== DHNAT2 (1,4-dihydroxy-2-naphthoyl-CoA thioesterase 2), Arabidopsis thaliana ==

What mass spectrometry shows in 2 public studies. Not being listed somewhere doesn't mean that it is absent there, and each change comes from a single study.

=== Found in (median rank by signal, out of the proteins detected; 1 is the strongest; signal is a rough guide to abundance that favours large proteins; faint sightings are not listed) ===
seed: #2200 of 7800 (1 study)

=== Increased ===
seeds of Arabidopsis thaliana accession Cvi-0 vs seeds of Arabidopsis thaliana accession Col-0; Cvi-0 vs Col-0, imbibed seeds, monosomal fraction: 9.3-fold (n=3)
seeds of Arabidopsis thaliana accession Cvi-0 vs seeds of Arabidopsis thaliana accession Col-0; Cvi-0 vs Col-0, imbibed seeds, polysomal fraction: 8.2-fold (n=3)

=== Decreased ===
seeds of Arabidopsis thaliana accession Col-0; imbibed (48 h) vs after-ripened seeds, monosomal fraction: 6.9-fold (n=3)
seeds of Arabidopsis thaliana accession Cvi-0; imbibed (48 h) vs after-ripened seeds, monosomal fraction: 2.1-fold (n=3)